# Tb927.10.7440, ATP-dependent RNA helicase MTR4 in Trypanosoma brucei

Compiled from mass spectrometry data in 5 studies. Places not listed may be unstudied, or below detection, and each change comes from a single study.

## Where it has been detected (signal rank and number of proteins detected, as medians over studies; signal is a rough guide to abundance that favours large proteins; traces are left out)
cultured cells; no. 1100 of 3700 (3 studies, 360 to 1400)
bloodstream form; no. 1300 of 3900 (1 study)

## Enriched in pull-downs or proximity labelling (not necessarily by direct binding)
anti-GFP pull-downs from procyclic-form Trypanosoma brucei brucei cells | eYFP-MVP1 pull-down vs untagged parental control, Triton X-100 low salt | 8.9x (n=3)